Title: Leaf proteome of drought-susceptible sugarcane SP90-3414 after four days without water versus irrigated

Five-month-old greenhouse plants of the drought-susceptible sugarcane variety SP90-3414 either kept irrigated or had watering withheld for four days, by which point soil moisture had fallen to about 40% of field capacity and photosynthetic capacity was already reduced. Top visible dewlap leaves were pooled from three plants per sample and proteins compared by label-free mass spectrometry.

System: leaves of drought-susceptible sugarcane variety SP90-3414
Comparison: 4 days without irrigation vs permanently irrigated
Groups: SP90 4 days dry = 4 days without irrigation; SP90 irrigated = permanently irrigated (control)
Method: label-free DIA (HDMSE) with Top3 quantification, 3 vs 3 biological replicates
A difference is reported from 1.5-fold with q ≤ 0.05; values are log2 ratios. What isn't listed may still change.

Of 1104 proteins tested, none was higher and 1 lower in “SP90 4 days dry” than in “SP90 irrigated”.

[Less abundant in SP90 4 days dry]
gene_or_accession,description,log2_ratio,consistent_replicates,q
SCCCRZ1004B12,light-induced protein 1-like,-1.6,3/3,0.01

A light-induced protein 1-like is about threefold lower after four days of drought. Its level is also lower after twelve days without water, though less markedly, and it falls in the drought-tolerant variety CTC15 after twelve days as well.